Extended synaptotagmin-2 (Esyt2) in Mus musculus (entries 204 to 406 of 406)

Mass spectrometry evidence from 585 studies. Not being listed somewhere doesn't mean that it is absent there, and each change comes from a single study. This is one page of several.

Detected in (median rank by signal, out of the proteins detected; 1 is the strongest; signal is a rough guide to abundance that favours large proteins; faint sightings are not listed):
• mixed forebrain culture	no. 2000 of 3300 (1 study)
• liver	no. 2600 of 5400 (56 studies, middle half 2100 to 3000)
• striatum	no. 2900 of 6700 (4 studies, 2700 to 3800)
• hippocampus	no. 2500 of 5000 (25 studies, middle half 1800 to 2700)
• kidney tubules	no. 2800 of 6600 (1 study)
• splenic red pulp macrophages	no. 2800 of 6400 (1 study)
• testis	no. 3100 of 7800 (4 studies, 1800 to 4900)
• gastrocnemius muscle	no. 2300 of 4100 (3 studies, 2000 to 2600)
• forearm bone	no. 2800 of 6400 (1 study)
• right ventricle	no. 2500 of 4900 (3 studies, 2400 to 2600)
• left ventricle	no. 2500 of 4800 (5 studies, 1200 to 2900)
• corpus callosum	no. 2500 of 5100 (2 studies, 2100 to 3000)
• spermatogonia	no. 3000 of 7300 (1 study)
• oocytes	no. 2200 of 3600 (2 studies, 2100 to 2200)
• IMG microglial cells	no. 3200 of 7700 (2 studies, 2300 to 4100)
• Hepa 1-6 cells	no. 2800 of 6100 (2 studies, 2800 to 2900)
• microglia	no. 2700 of 5600 (10 studies, middle half 1800 to 3300)
• marginal zone B cells	no. 2600 of 4900 (1 study)
• splenic marginal zone B cells	no. 2600 of 4900 (1 study)
• heart	no. 2500 of 4500 (21 studies, middle half 1800 to 2600)
• pelvis	no. 3000 of 6100 (1 study)
• hippocampal neurons	no. 3300 of 7300 (2 studies, 3200 to 3300)
• intestine	no. 3000 of 6000 (4 studies, 1600 to 4500)
• spinal cord neural stem cells	no. 2900 of 5400 (1 study)
• astrocytes	no. 3300 of 6800 (2 studies, 2900 to 3600)
• femur	no. 3100 of 6200 (1 study)
• Paneth cells (Mus musculus with Salmonella enterica)	no. 2700 of 4600 (1 study)
• full-grown oocytes	no. 2600 of 4200 (1 study)
• head	no. 3100 of 5800 (1 study)
• embryo	no. 3000 of 5400 (2 studies, 2600 to 3300)
• BMA3.1A7 cells	no. 3000 of 5500 (1 study)
• kidney	no. 3100 of 5800 (19 studies, middle half 2100 to 3200)
• Paneth cells	no. 2800 of 4600 (1 study)
• cortico-hippocampal neurons	no. 2600 of 3800 (1 study)
• hematopoietic progenitor cells	no. 3400 of 6600 (1 study)
• iKras PDAC cells	no. 3000 of 5100 (1 study)
• immortalized bone marrow-derived macrophages	no. 3200 of 5700 (2 studies, 3100 to 3300)
• cortical neurons	no. 3400 of 6500 (4 studies, 3200 to 4600)
• intestinal organoids	no. 3100 of 5300 (2 studies, 2800 to 3500)
• hypothalamus	no. 3500 of 6700 (4 studies, 2700 to 4000)
• J774A.1 cells	no. 3400 of 5900 (1 study)
• gastruloids	no. 3100 of 5000 (1 study)
• round spermatids	no. 3700 of 7000 (1 study)
• embryonic stem cells	no. 3400 of 5700 (15 studies, middle half 2900 to 3800)
• blood progenitor cells	no. 4100 of 8300 (1 study)
• cerebellum	no. 3500 of 6000 (5 studies, 1900 to 4000)
• bone marrow inflammatory monocytes	no. 3700 of 6700 (1 study)
• retina	no. 3600 of 6100 (5 studies, 1900 to 5400)
• Hoxb8 progenitor cells	no. 3200 of 4800 (1 study)
• midbrain	no. 3300 of 5100 (1 study)
• primary neurons	no. 4600 of 9200 (1 study)
• AML cells	no. 3600 of 5600 (1 study)
• pancreatic epithelial cells	no. 3600 of 5400 (1 study)
• pluripotent stem cells	no. 4200 of 7000 (1 study)
• spinal cord stem cell cultures	no. 4600 of 7700 (1 study)
• anterior presomitic mesoderm	no. 4800 of 7500 (1 study)
• posterior presomitic mesoderm	no. 4800 of 7400 (1 study)
• somites	no. 4900 of 7500 (1 study)

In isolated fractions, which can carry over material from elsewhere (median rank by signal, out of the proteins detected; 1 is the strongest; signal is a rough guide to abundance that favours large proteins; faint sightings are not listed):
• embryonic fibroblasts, membranes	no. 200 of 3700 (1 study)
• brain microvessels, microvascular fragments	no. 320 of 9100 (1 study)
• lung, integral membranes	no. 190 of 2200 (1 study)
• primary myoblasts, cytoplasm	no. 280 of 3800 (1 study)
• T-cell blasts, T-cell immunological synaptosomes	no. 310 of 3300 (1 study)
• T-cell blasts, exosomes	no. 330 of 3100 (1 study)
• urinary bladder, integral membranes	no. 280 of 1800 (1 study)
• brain endothelial cells, extracellular vesicles	no. 490 of 4900 (1 study)
• spleen, integral membranes	no. 370 of 2200 (1 study)
• small intestinal epithelial cells, membranes	no. 680 of 6400 (1 study)
• splenic dendritic cells, plasma membrane	no. 320 of 1400 (1 study)
• skeletal muscle, integral membranes	no. 300 of 1100 (1 study)
• E0771 LM2 cells, plasma membrane	no. 560 of 3300 (1 study)
• C2C12 cells, cytoplasm	no. 800 of 6900 (1 study)
• intestine, integral membranes	no. 430 of 1900 (1 study)
• cerebellum, synaptic membranes	no. 600 of 3000 (1 study)
• bone marrow-derived dendritic cells, phagosomes	no. 540 of 2300 (1 study)
• induced regulatory T cells, cell surface	no. 610 of 2400 (1 study)
• hippocampus, synaptic membranes	no. 700 of 2900 (1 study)
• brown adipocytes, mitochondria	no. 760 of 3200 (1 study)
• brain, membranes	no. 920 of 4600 (1 study)
• lung, nuclear extract	no. 1200 of 7400 (1 study)
• prefrontal cortex, synaptic membranes	no. 760 of 3100 (1 study)
• heart, membranes	no. 970 of 4900 (1 study)
• brown adipose tissue, mitochondria	no. 920 of 4300 (1 study)
• GT1-7 cells, mitochondria	no. 890 of 3400 (1 study)
• striatum, synaptic membranes	no. 830 of 3000 (1 study)
• bone marrow, membranes	no. 1400 of 8500 (1 study)
• gastrocnemius muscle, soluble fraction	no. 1000 of 4300 (1 study)
• gonadal white adipocytes, culture medium	no. 1300 of 6900 (1 study)
• hepatic stellate cells, membranes	no. 1100 of 3900 (1 study)
• cerebral cortex, synaptoneurosomes	no. 1600 of 8600 (1 study)
• mesothelial cells, membranes	no. 1400 of 6000 (1 study)
• heart left ventricle, soluble fraction	no. 1500 of 5500 (1 study)

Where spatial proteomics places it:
• plasma membrane	cortical neurons, primary neurons
• endoplasmic reticulum and golgi apparatus	E14TG2a cells

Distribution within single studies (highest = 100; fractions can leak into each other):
• lung 100, thymus 50, spleen 36, kidney 12
• cultured microglia 100, BV-2 cells 56, microglia 27
• lung 100, gonadal adipose tissue 73, spleen 66, stomach 65, down to small intestine 15
• sciatic nerve 100, paw skin 66, dorsal root ganglion 65, dorsal spinal cord 40
• fractions of 4T1 cells: 2800 g pellet 100, large extracellular vesicles 50, blebbisomes 25, small extracellular vesicles 9, down to motile vesicles 8

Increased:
• adipocyte-derived extracellular vesicles from epididymal white adipose tissue of male C57BL/6J mice, isolated by ultracentrifugation | obese vs lean mice, ultracentrifugation-isolated AdEVs | 1.9x (n=4)
• primary B cells from mouse lymph nodes | MYCi361 vs untreated, both activated | 2x (n=3)
• C2C12 mouse myotubes | sorafenib vs DMSO | 1.9x (n=3)
• cultured mouse cells with mutant ZNG1 vs cultured mouse cells with wild-type ZNG1 | ZNG1 mutant vs wild type, both with Beng50 | 1.7x (n=4)
• mouse embryonic fibroblasts and early iPSC colonies during reprogramming with Yamanaka factors | CYLD-deficient vs wild-type, day 3 of reprogramming | 1.8x (n=3)
• mouse EPP2 pancreatic cancer cells with doxycycline-induced Cas9 | Elp3 knockout vs control, both DMSO | 1.6x (n=5)
• mouse EPP2 pancreatic cancer cells with doxycycline-induced Cas9 | Ctu1 knockout vs control, both with 50 nM rapamycin | 1.7x (n=5)
• mouse EPP2 pancreatic cancer cells with doxycycline-induced Cas9 | Elp3 knockout vs control, both with 50 nM rapamycin | 1.7x (n=5)
• mouse EPP2 pancreatic cancer cells with doxycycline-induced Cas9 | 50 nM rapamycin (40 h) vs DMSO in Ctu1 knockout cells | 1.7x (n=5)
• mouse EPP2 pancreatic cancer cells with doxycycline-induced Cas9 | 50 nM rapamycin (40 h) vs DMSO in Elp3 knockout cells | 1.5x (n=5)
• neutrophils differentiated from mouse Hoxb8 cells for 4 days vs mouse Hoxb8 cell-derived progenitors, before differentiation | day 4 neutrophils vs day 0 progenitors, control cells | 8.1x (n=3)
• immortalized mouse macrophages (wild type) | LPS (6 h) vs untreated | 1.6x (n=3)
• immortalized mouse macrophages with CRISPR MARCKS knockout | LPS (6 h) vs untreated, in MARCKS knockout cells | 1.6x (n=3)
• kidney of adult mice | unilateral ureteral obstruction vs sham operation | 2.4x (n=5)
• extracted fraction of kidneys from mice | Pkd1nl/nl vs wild type | 3.9x (n=4)
• liver of aged male C57BL/6J mice | polypharmacy vs untreated control | 1.7x (n=8)
• cytoplasmic fraction of livers from 3-month-old C57BL/6 mice | hepatocyte-specific Atg7 knockout vs control | 1.9x
• oocyte-like cells (mini-oocytes) induced in culture from mouse embryonic stem cells vs fully grown oocytes collected from ovaries of mice | 4F mini-oocytes (day 21) vs in vivo fully grown oocytes | 2.6x (n=3)
• oocyte-like cells (mini-oocytes) induced in culture from mouse embryonic stem cells vs fully grown oocytes collected from ovaries of mice | 8F mini-oocytes (day 21) vs in vivo fully grown oocytes | 4.8x (n=3)
• oocytes isolated from mouse ovaries | postnatal day 5 vs day 2 | 3.2x (n=6)
• primary hepatocytes isolated from liver of adult male C57BL/6NTac mice and 2D-cultured vs liver of adult male C57BL/6NTac mice | 24 h 2D culture of primary hepatocytes vs whole liver | 1.9x (n=8)

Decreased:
• primary B cells from mouse lymph nodes, activated in culture | LPS + IL-4 stimulation vs naive | 2x (n=3)
• primary B cells from mouse lymph nodes | activated vs naive | 3x (n=3)
• CD19+ B cells sorted from lymph nodes of adult C57BL/6 mice | LPS and IL-4 (24 h) vs naive | 2.1x (n=3)
• B cells purified from lymph nodes of adult C57BL/6 mice | anti-CD40 (40 h) vs naive | 1.8x (n=3)
• B cells purified from lymph nodes of adult C57BL/6 mice | anti-CD40 + IL-4 (40 h) vs naive | 2x (n=3)
• B cells purified from lymph nodes of adult C57BL/6 mice | anti-IgM (40 h) vs naive | 3.1x (n=3)
• B cells purified from lymph nodes of adult C57BL/6 mice | anti-IgM + anti-CD40 (40 h) vs naive | 3.2x (n=3); this study has 2 more such comparisons
• sorted CD45-intermediate B220-intermediate IgM-negative pro- and pre-B cell precursors from bone marrow of mice | leukemia with heterozygous mutant IL7R vs control pro/pre-B cells | 1.8x (n=3)
• CD8+ T cells from wild-type mice | CD3/CD28 stimulation for 48 h vs not stimulated, Foxk1 knockout | 2.9x (n=4)
• mouse embryonic fibroblasts and early iPSC colonies during reprogramming with Yamanaka factors | day 3 vs day 0 of reprogramming, wild-type | 3.4x (n=3)
• mouse embryonic fibroblasts and early iPSC colonies during reprogramming with Yamanaka factors | day 3 vs day 0 of reprogramming, CYLD-deficient | 1.8x (n=3)
• mouse E14Tg2a embryonic stem cells | serum/LIF steady state vs 2iL ground state | quantified only in 2iL ground state (n=3)
• epididymal visceral white adipose tissue of mice | 8 weeks high-fat diet vs 8 weeks regular chow | 2.2x (n=5)
• epididymal visceral white adipose tissue of mice | 4 weeks high-fat diet then 4 weeks chow vs 8 weeks regular chow | 2x (n=5)
• mouse embryonic stem cell-derived gastruloids | 48 h vs 0 h | 1.6x (n=3)
• medium conditioned for 24 h by gonadal white adipose tissue adipocytes from high-fat-diet-fed mice | medium from Atg7 knockout adipocytes vs medium from wild type adipocytes, both on high-fat diet | 1.9x (n=4)
• allograft tumors of mouse melanoma cells grown in C57BL/6 mice | Ndufs4 knockout vs non-targeting control | 1.3x (n=4)
• naive CD4+ T cells purified from spleens of mice | 24 h activation with anti-CD3/CD28 vs resting, young mice | 1.6x (n=3)
• mouse NIH-3T3 fibroblasts | valinomycin with oleic acid vs valinomycin alone | 1.6x (n=3)
• oocytes isolated from mouse ovaries | postnatal day 15 vs day 10 | 2x (n=6)
• sorted male germ cells from mouse testis | early pachytene vs zygotene spermatocytes | 1.7x (n=3)
• flow-sorted splenic CD4+ T cells from Plasmodium chabaudi-infected mice at day 6 of infection | activated (CD11a-positive) vs control (CD11a-negative) CD4+ T cells, in wild-type mice | 1.6x (n=3)
• flow-sorted splenic CD4+ T cells from Plasmodium chabaudi-infected mice at day 6 of infection | activated (CD11a-positive) vs control (CD11a-negative) CD4+ T cells, in P2rx7 knockout mice | 2.5x (n=3)

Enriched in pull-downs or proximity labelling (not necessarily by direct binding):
• streptavidin pull-downs of biotinylated proteins from isolated cortical blood vessels of adult mice with astrocyte-specific AAV expression | astrocyte TurboID endfoot pull-down vs tdTomato control pull-down, both PBS-injected | quantified only in TurboID PBS (n=3)
• APEX2 proximity-labelling streptavidin pull-downs from mouse C2C12 myoblasts | Twinkle-K320E-APEX2 vs empty vector | quantified only in K320E-APEX2 (n=3)
• BiCAP GFP-trap pull-downs of FAM134B1-Venus fragment complexes from C2C12 myotubes | FAM134B1/FAM134B2 complex pull-down vs uninduced control | 2.9x (n=4)
• streptavidin pull-downs from plantar paw skin of adult mice fed biotin water | Advillin-Cre TurboID vs Cre-negative control, both given biotin water | 2.5x (n=9)
• streptavidin pull-downs from sternocleidomastoid muscle of biotin-injected mice | neurofascin-155-TurboID proximity labelling vs no-TurboID control | quantified only in Nfasc-TurboID (n=2)

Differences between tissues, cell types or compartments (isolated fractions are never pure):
• extracellular vesicles from mouse 4T1 breast cancer cells | MoVes vs large EVs | 6.9x lower (n=3)
• Mus musculus | brain capillary fraction vs whole brain lysate | 8x higher (n=4)
• Mus musculus | isolated brain endothelial cells vs full brain tissue | 18x higher (n=4)
• Mus musculus | dorsal spinal cord vs dorsal root ganglia | 1.6x lower (n=6)
• Mus musculus nuclear extract | kidney vs liver, ZT4 | 1.8x lower (n=3)
• Mus musculus | lung vs kidney | 7.2x higher (n=3)
• Mus musculus membranes | lung vs liver | 8.5x higher (n=3)
• Mus musculus nuclear extract | lung vs liver, ZT7 | 4.5x higher (n=3)
• Mus musculus nuclear extract | lung vs liver, ZT10 | 4.2x higher (n=3)
• Mus musculus | sorted mast cells vs total peritoneal exudate cells | 6x higher (n=6)
• Mus musculus T-cell blasts | TIS vs parental cell lysate | 11x higher (n=3)
• Mus musculus T-cell blasts | exosomes vs parental cell lysate | 17x higher (n=3)
• Mus musculus T-cell blasts | TIS vs parental cell lysate | 18x higher (n=3)
• Mus musculus T-cell blasts | exosomes vs parental cell lysate | 5.5x higher (n=3)

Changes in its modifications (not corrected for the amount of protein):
• S650 phosphorylation (Q3TZZ7): mouse 3T3-L1 adipocytes differentiated in culture | chronic insulin vs untreated, both insulin-stimulated | 1.6x lower (n=4)
• S650 phosphorylation (Q3TZZ7): mouse Ba/F3 pro-B cells expressing JAK2 | JAK2 V617F vs wild-type JAK2, both untreated | 2.4x lower (n=4)
• S650 phosphorylation (Q3TZZ7): mouse Ba/F3 pro-B cells expressing JAK2 | ruxolitinib and EPO vs EPO alone, wild-type JAK2 | 1.7x lower (n=4)
• S650 phosphorylation (Q3TZZ7): mouse Ba/F3 cells expressing FLT3-ITD with the insertion in the juxtamembrane domain | quizartinib (24 h) vs untreated | 1.7x higher (n=4)
• S660 phosphorylation (Q3TZZ7): mouse 3T3-L1 adipocytes differentiated in culture | insulin (100 nM, 10 min) vs no insulin, in dexamethasone-treated cells | 1.6x lower (n=4)
• S660 phosphorylation (Q3TZZ7): mouse 3T3-L1 adipocytes differentiated in culture | insulin (100 nM, 10 min) vs no insulin, in MPQ-treated cells | 2.1x lower (n=4)
• S660 phosphorylation (Q3TZZ7): mouse 3T3-L1 adipocytes differentiated in culture | chronic insulin vs untreated, both insulin-stimulated | 2.8x lower (n=4)
• S660 phosphorylation (Q3TZZ7): mouse 3T3-L1 adipocytes differentiated in culture | dexamethasone vs untreated, both insulin-stimulated | 4.2x higher (n=4); this study has 2 more such comparisons
• S661 phosphorylation (Q3TZZ7): mouse 3T3-L1 adipocytes differentiated in culture | insulin (100 nM, 10 min) vs no insulin, in control cells | 1.6x lower (n=6)
• S661 phosphorylation (Q3TZZ7): mouse 3T3-L1 adipocytes differentiated in culture | insulin (100 nM, 10 min) vs no insulin, in MPQ-treated cells | 2x lower (n=4)
• S661 phosphorylation (Q3TZZ7): mouse 3T3-L1 adipocytes differentiated in culture | chronic insulin vs untreated, both insulin-stimulated | 1.9x lower (n=4)
• S661 phosphorylation (Q3TZZ7): mouse 3T3-L1 adipocytes differentiated in culture | dexamethasone vs untreated, both insulin-stimulated | 3.6x higher (n=4); this study has 2 more such comparisons
• S661 phosphorylation (Q3TZZ7): mouse Ba/F3 pro-B cells expressing JAK2 | ruxolitinib and EPO vs EPO alone, wild-type JAK2 | 2.4x higher (n=4)
• S661 phosphorylation (Q3TZZ7): mouse Ba/F3 cells expressing FLT3-ITD with the insertion in the juxtamembrane domain | quizartinib (24 h) vs untreated | 2.1x higher (n=4)
• S662 phosphorylation (Q3TZZ7): 3T3-L1 adipocytes differentiated in culture from fibroblasts | insulin stimulation vs no insulin, both untreated | 1.7x lower (n=4)
• S662 phosphorylation (Q3TZZ7): mouse Ba/F3 pro-B cells expressing JAK2 | JAK2 V617F vs wild-type JAK2, both untreated | 1.7x lower (n=4)
• S662 phosphorylation (Q3TZZ7): mouse NIH3T3 cell clones stably expressing human Erk1 | BVD-523 vs no inhibitor, Erk1 R84S, day 3 | 4.8x lower (n=3)
• S663 phosphorylation (Q3TZZ7): 3T3-L1 adipocytes differentiated in culture from fibroblasts | insulin stimulation vs no insulin, both untreated | 1.9x lower (n=4)
• S663 phosphorylation (Q3TZZ7): mouse 3T3-L1 adipocytes differentiated in culture | insulin (100 nM, 10 min) vs no insulin, in MPQ-treated cells | 2.1x lower (n=4)
• S663 phosphorylation (Q3TZZ7): mouse 3T3-L1 adipocytes differentiated in culture | chronic insulin vs untreated, both insulin-stimulated | 2.3x lower (n=4)
• S663 phosphorylation (Q3TZZ7): mouse 3T3-L1 adipocytes differentiated in culture | dexamethasone vs untreated, both insulin-stimulated | 3.5x higher (n=4)
• S663 phosphorylation (Q3TZZ7): mouse 3T3-L1 adipocytes differentiated in culture | antimycin A vs untreated, both insulin-stimulated | 2.2x higher (n=4)
• S663 phosphorylation (Q3TZZ7): mouse 3T3-L1 adipocytes differentiated in culture | dexamethasone vs untreated, both unstimulated | 2.5x higher (n=4)
• S663 phosphorylation (Q3TZZ7): mouse Ba/F3 pro-B cells expressing JAK2 | JAK2 V617F vs wild-type JAK2, both untreated | 2.5x lower (n=4)
• S663 phosphorylation (Q3TZZ7): mouse Ba/F3 cells expressing FLT3-ITD with the insertion in the juxtamembrane domain | quizartinib (24 h) vs untreated | 2.3x higher (n=4)
• S663 phosphorylation (Q3TZZ7): mouse NIH3T3 cell clones stably expressing human Erk1 | day 3 vs day 1 after plating, Erk1 R84H | 5.6x lower (n=3)
• S663+S667 phosphorylation (Q3TZZ7): hippocampus of 4-week-old mice | TrkC D240A;D242A knock-in vs wild type | 1.4x higher (n=4)
• S667 phosphorylation (Q3TZZ7): cortex of 4-6 week-old mice | TrkC D240A;D242A knock-in vs wild type | 1.5x lower (n=4)
• S667 phosphorylation (Q3TZZ7): quiescent primary lung fibroblasts from mice, grown to confluence in culture | 450 mOsm/l medium vs 350 mOsm/l control, both at 37 °C | 1.6x lower (n=2)
• S667 phosphorylation (Q3TZZ7): quiescent primary lung fibroblasts from mice, grown to confluence in culture | 32 °C vs 37 °C, both in 350 mOsm/l medium | 1.4x lower (n=2)
• S679 phosphorylation (Q3TZZ7): mouse 3T3-L1 adipocytes differentiated in culture | dexamethasone vs untreated, both insulin-stimulated | 2.7x higher (n=4)
• S679 phosphorylation (Q3TZZ7): mouse Ba/F3 pro-B cells expressing JAK2 | ruxolitinib and EPO vs EPO alone, wild-type JAK2 | 1.8x higher (n=4)
• S682 phosphorylation (Q3TZZ7): mouse 3T3-L1 adipocytes differentiated in culture | chronic insulin vs untreated, both insulin-stimulated | 1.8x lower (n=4)
• S682 phosphorylation (Q3TZZ7): mouse 3T3-L1 adipocytes differentiated in culture | dexamethasone vs untreated, both insulin-stimulated | 2.1x higher (n=4)
• S682 phosphorylation (Q3TZZ7): mouse 3T3-L1 adipocytes differentiated in culture | dexamethasone vs untreated, both unstimulated | 1.9x higher (n=4)
• S682 phosphorylation (Q3TZZ7): quiescent primary lung fibroblasts from mice, grown to confluence in culture | 32 °C vs 37 °C, both in 350 mOsm/l medium | 1.3x lower (n=2)
• S685 phosphorylation (Q3TZZ7): mouse 3T3-L1 adipocytes differentiated in culture | chronic insulin vs untreated, both insulin-stimulated | 2.4x lower (n=4)
• S685 phosphorylation (Q3TZZ7): mouse 3T3-L1 adipocytes differentiated in culture | dexamethasone vs untreated, both insulin-stimulated | 1.6x higher (n=4)
• S685 phosphorylation (Q3TZZ7): liver of mice | long-acting glucagon analogue vs vehicle, chow diet | 2.1x lower (n=4)
• S685 phosphorylation (Q3TZZ7): quiescent primary lung fibroblasts from mice, grown to confluence in culture | 450 mOsm/l medium vs 350 mOsm/l control, both at 37 °C | 1.4x lower (n=2)
• T677 phosphorylation (Q3TZZ7): mouse 3T3-L1 adipocytes differentiated in culture | dexamethasone vs untreated, both insulin-stimulated | 2.9x higher (n=4)